Small integral membrane protein 1 (SMIM1) in Homo sapiens [B2RUZ4]

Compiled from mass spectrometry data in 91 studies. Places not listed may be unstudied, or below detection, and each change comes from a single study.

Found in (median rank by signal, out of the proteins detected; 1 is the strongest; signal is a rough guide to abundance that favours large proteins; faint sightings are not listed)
red blood cells [no. 280 of 630 (2 studies, 180 to 370)]
blood [no. 510 of 2000 (2 studies, 270 to 740)]
bone marrow reticulocytes [no. 900 of 1700 (1 study)]
kidney [no. 1800 of 6400 (1 study)]
imBMEP-A cells [no. 1400 of 3500 (1 study)]
platelets [no. 1500 of 3500 (3 studies, 770 to 2100)]
kidney organoids [no. 1600 of 4200 (1 study)]
blood platelets [no. 1100 of 1900 (3 studies, 400 to 2100)]
kidney cortex [no. 2300 of 6200 (1 study)]
thoracic aorta [no. 2800 of 6800 (1 study)]
C3A cells [no. 2100 of 3400 (1 study)]
HEL92.1.7 cells [no. 2800 of 5800 (1 study)]
hepatocytes [no. 2500 of 4500 (3 studies, 1300 to 3600)]
liver [no. 2900 of 6000 (2 studies, 2600 to 3200)]
heart [no. 2500 of 4200 (1 study)]
hepatocyte-like cells [no. 2300 of 3300 (1 study)]
HepG2 cells [no. 3400 of 7200 (9 studies, middle half 2300 to 3700)]
K562 cells [no. 3300 of 6600 (10 studies, middle half 2800 to 3900)]
subcutaneous adipose tissue [no. 2900 of 4800 (2 studies, 2400 to 3300)]
myocardium [no. 3200 of 6000 (1 study)]
kidney tubules [no. 3000 of 5000 (1 study)]
sperm [no. 3500 of 6800 (2 studies, 2600 to 4400)]
SET-2 cells [no. 3300 of 5900 (1 study)]
HepAD38 cells [no. 2900 of 4400 (1 study)]
anterior lens capsule [no. 3300 of 5500 (1 study)]
iPSC-derived cardiomyocytes [no. 4100 of 8500 (2 studies, 2500 to 5700)]
lung tumor [no. 3700 of 6800 (2 studies, 3700 to 3800)]
UT-7 cells [no. 3800 of 5900 (1 study)]
MCF7 cells [no. 5000 of 8900 (1 study)]
ovarian tumor [no. 5100 of 8900 (1 study)]
PANC-1 cells [no. 5400 of 8200 (2 studies, 4800 to 6000)]
TT cells [no. 5700 of 8100 (1 study)]

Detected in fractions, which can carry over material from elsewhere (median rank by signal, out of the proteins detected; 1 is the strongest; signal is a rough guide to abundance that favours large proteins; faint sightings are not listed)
red blood cells, membranes [no. 150 of 1100 (1 study)]
ascites, extracellular vesicles [no. 430 of 2900 (1 study)]
amniotic fluid, extracellular vesicles [no. 480 of 3400 (3 studies, 310 to 810)]
ARPE-19 cells, early endosomes [no. 510 of 2600 (1 study)]
ARPE-19 cells, late endosomes [no. 630 of 2400 (1 study)]
blood plasma, extracellular vesicles [no. 670 of 2500 (3 studies, 410 to 760)]

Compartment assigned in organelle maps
Golgi apparatus, including endosome and lysosome (UniProt gives cell membrane) [HCC827 cells]

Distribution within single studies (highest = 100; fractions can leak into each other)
SK-BR-3 cells 100, LCC2 cells 60, MCF7 cells 57, HCC1569 cells 47, down to HCC1954 cells 31
HEL92.1.7 cells 100, SET-2 cells 70, UT-7 cells 49
SK-MEL-1 cells 100, SH-4 cells 34, G-361 cells 30, RPMI-7951 cells 19, down to SK-MEL-3 cells 13
stromal vascular fraction 100, white adipose tissue 33, adipocytes 9
HepG2 cells 100, SNU-182 cells 51, HuH-6 cells 35, Hep3B cells 23, down to PH5CH hepatocytes 6
HepG2 cells 100, SNU-182 cells 51, Huh-6 cells 35, Hep3B cells 23, down to PH5CH cells 6
MOLM-16 cells 100, K562 cells 38

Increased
embryoid bodies differentiated from human HS980 embryonic stem cells vs human HS980 embryonic stem cells | embryoid body differentiation vs undifferentiated stem cells | 1.9× (n=3)
FACS-sorted erythroid cells from in vitro differentiation of human CD34+ hematopoietic stem and progenitor cells | late basophilic stage vs proerythroblast/early basophilic stage | 1.6× (n=4)
FACS-sorted erythroid cells from in vitro differentiation of human CD34+ hematopoietic stem and progenitor cells | polychromatophilic stage vs late basophilic stage | 2× (n=4)
human HCC827 lung adenocarcinoma cells | gefitinib-resistant HCC827/GR vs parental HCC827 | quantified only in GR resistant (n=3)
human HEK293 cells | COX6B1 knockout vs wild type | 1.6× (n=3)
human HEK293 cells | ATP5F1B knockout vs wild type | 2.3× (n=3)
human HEK293T cells | chronic heat stress 39 °C for 4 days vs 37 °C, wild type | 1.8× (n=3)
human HEK293T cells | chronic heat stress 39 °C for 4 days vs 37 °C, Hsp90α knockout | 1.8× (n=3)
human HEK293T cells | chronic heat stress 39 °C for 4 days vs 37 °C, Hsp90β knockout | 2× (n=3)
CD34-positive hematopoietic stem cells from mobilized peripheral blood of healthy donors, expanded in vitro | 14 days on 2D polystyrene vs day 0 | 4.1× (n=4)
CD34-positive hematopoietic stem cells from mobilized peripheral blood of healthy donors, expanded in vitro | 14 days on 3D PDMS scaffolds vs day 0 | 4.1× (n=4)
human hematopoietic stem cells cultured ex vivo | day 11 vs day 7 of culture | 3.3× (n=4)
human imBMEP-A immortalized bone marrow erythroid progenitor cells | day 7 vs day 0 of differentiation | 5× (n=8)
human induced pluripotent stem cells differentiated into keratinocytes in culture | day 17 of differentiation vs day 0 | 3.6× (n=5)
human K562 cells with SNORD91A gene inactivated | PMA vs untreated, in SNORD91A-inactivated cells | 2.1× (n=4)
human K562 chronic myeloid leukemia cells and their imatinib-resistant derivative ImR | imatinib vs untreated in K562 | 1.4× (n=4)
human LNCaP cells grown in charcoal-stripped serum medium | 10 nM R1881 vs ethanol vehicle | 2.9× (n=3)
human SH-SY5Y neuroblastoma cells | retinoic acid in 10% FBS for 6 days vs undifferentiated | 4.5× (n=3)
human SH-SY5Y neuroblastoma cells | retinoic acid then retinoic acid plus TPA in 10% FBS for 6 days vs undifferentiated | 4.4× (n=3)
human SH-SY5Y neuroblastoma cells | retinoic acid in 3% FBS for 6 days vs undifferentiated | 3.1× (n=3)
human SH-SY5Y neuroblastoma cells | retinoic acid then retinoic acid plus TPA in 3% FBS for 6 days vs undifferentiated | 3.2× (n=3)
human naive pluripotent stem cells differentiated in 2D culture toward trophectoderm | 2% DMSO vs N2B27 medium without DMSO | 2.1×
tissue-engineered human veins | reconditioning with whole blood vs decellularized | 2.4× (n=15)

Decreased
extracellular vesicles isolated from human amniotic fluid | term vs second trimester gestation | 5.5× (n=6)
human HEK293T cells | chronic heat stress 39 °C for 1 day vs 37 °C, wild type | 1.5× (n=3)
immature hepatocytes (day 16 of differentiation) derived from human embryonic stem cells | HNF4A DNA-binding domain deletion vs wild type, at day 16 | quantified only in Day 16 WT (n=4)
human K562 chronic myeloid leukemia cells and their imatinib-resistant derivative ImR | imatinib-resistant ImR vs parental K562, both drug-free | 1.3× (n=4)
kidney organoids differentiated from human induced pluripotent stem cells | day 34 vs day 22 of differentiation | 3.7× (n=3)

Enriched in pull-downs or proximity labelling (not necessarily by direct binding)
acyl-biotin exchange pull-downs from human HEK293T cells | with hydroxylamine vs without hydroxylamine | quantified only in with hydroxylamine (n=2)
click chemistry streptavidin pull-downs (hydroxylamine eluted) from human HEK293T cells | alk-16 labelling vs DMSO, both hydroxylamine eluted | quantified only in alk-16 (n=3)
anti-FLAG pull-downs from human HEK293T cells | FLAG-USP19 pull-down vs FLAG-MXRA8 pull-down | quantified only in USP19 bait (n=4)

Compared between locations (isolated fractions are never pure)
Homo sapiens A549 cells | late vs early endosomes, infected without amphotericin B | 1.9× lower (n=3)
Homo sapiens | primary adipocytes vs stromal vascular fraction | 10× lower (n=7)
Homo sapiens | HepG2 cells vs PH5CH hepatocytes | 16× higher (n=3)

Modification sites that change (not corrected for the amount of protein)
S22 phosphorylation (B2RUZ4): washed blood platelets from healthy adult volunteers | CRP-XL (10 µg/ml, 5 min) vs resting | 3.6× higher (n=5)
S22 phosphorylation (B2RUZ4): human skin-derived mast cells cultured from skin | SCF (30 min) vs untreated | 3.5× higher (n=3)
S22 phosphorylation (B2RUZ4): human skin-derived mast cells cultured from foreskin tissue | SCF (30 min) vs untreated | 3.5× higher (n=3)
S22 and/or S27 phosphorylation (B2RUZ4): human iPSC-derived alveolar epithelial type 2 cells carrying doxycycline-inducible KRAS G12D | doxycycline-induced KRAS G12D vs vehicle | 1.3× higher (n=4)
S22 and/or S27 phosphorylation (B2RUZ4): human OVCAR5 ovarian cancer cells | cisplatin for 24 h vs untreated, V5-CT45 cells | 8.6× higher (n=4)
S27 phosphorylation (B2RUZ4): human BT-474 cells | 10% serum (10 min) vs untreated | 22× higher (n=4)
S27 phosphorylation (B2RUZ4): human ML-1 cells | 10% serum (10 min) vs untreated | 1.5× higher (n=4)
S27 phosphorylation (B2RUZ4): human skin-derived mast cells cultured from skin | SCF (8 min) vs untreated | 7.3× higher (n=3)
S27 phosphorylation (B2RUZ4): human skin-derived mast cells cultured from skin | SCF (30 min) vs untreated | 9× higher (n=3)
S27 phosphorylation (B2RUZ4): human skin-derived mast cells cultured from foreskin tissue | SCF (8 min) vs untreated | 7.3× higher (n=3)
S27 phosphorylation (B2RUZ4): human skin-derived mast cells cultured from foreskin tissue | SCF (30 min) vs untreated | 9× higher (n=3)